**CELE_R11H6.5 (DZF domain-containing protein) in Caenorhabditis elegans**

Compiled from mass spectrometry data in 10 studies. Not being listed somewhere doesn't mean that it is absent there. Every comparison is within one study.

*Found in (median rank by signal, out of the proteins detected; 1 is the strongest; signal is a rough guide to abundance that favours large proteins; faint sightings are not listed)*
gonad  rank 1300 of 2500 (1 study)
whole organism  rank 2200 of 5100 (3 studies, 1700 to 3500)
whole animal  rank 2600 of 5500 (2 studies)
young adult  rank 2500 of 4900 (1 study)
whole body  rank 3100 of 5100 (2 studies, 2700 to 3500)

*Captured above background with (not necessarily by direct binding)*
GFP-CMTR-1 pull-down vs control beads — anti-GFP nanobody pull-downs from embryo extracts of C. elegans expressing GFP-3xFLAG-CMTR-1 — quantified only in GFP-CMTR-1 IP (n=4)
UV-crosslinked vs non-crosslinked oligo(dT) capture, wild type — oligo(dT) pull-downs from young adult wild-type Caenorhabditis elegans worms — quantified only in WT crosslinked (n=2)
UV-crosslinked vs non-crosslinked oligo(dT) capture, vhl-1(ok161) mutant — oligo(dT) pull-downs from young adult vhl-1(ok161) mutant Caenorhabditis elegans worms — quantified only in vhl-1 crosslinked (n=2)